# NDB4, External alternative NAD(P)H-ubiquinone oxidoreductase B4, mitochondrial, Arabidopsis thaliana

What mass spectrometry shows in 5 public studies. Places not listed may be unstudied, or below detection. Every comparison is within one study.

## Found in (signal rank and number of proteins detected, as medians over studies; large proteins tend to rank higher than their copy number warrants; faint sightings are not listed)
• cell suspension culture: rank 810 of 4800 (1 study)
• cultured cells: rank 2000 of 5100 (2 studies, 520 to 3500)
• mature pollen: rank 2200 of 3700 (1 study)

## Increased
• ciaf1-1 mutant vs wild type Col-0 [leaves of mature rosette of Arabidopsis thaliana]: 1.9-fold (n=2)